BP0569 (SAM-dependent MTase RsmB/NOP-type domain-containing protein), Bordetella pertussis

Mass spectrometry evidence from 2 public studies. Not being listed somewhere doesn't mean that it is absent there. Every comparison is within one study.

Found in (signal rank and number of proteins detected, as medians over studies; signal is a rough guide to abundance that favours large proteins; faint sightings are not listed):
  cultured cells [#1400 of 2300 (1 study)]

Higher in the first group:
  Bordetella pertussis Tohama I cultured in Steiner-Scholte medium; hfq deletion vs wild type, both in iron-depleted medium: 2x (n=4)

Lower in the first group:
  Bordetella pertussis Tohama I cultured in Steiner-Scholte medium; hfq deletion vs wild type, both in iron-replete medium: quantified only in WT iron-replete (n=4)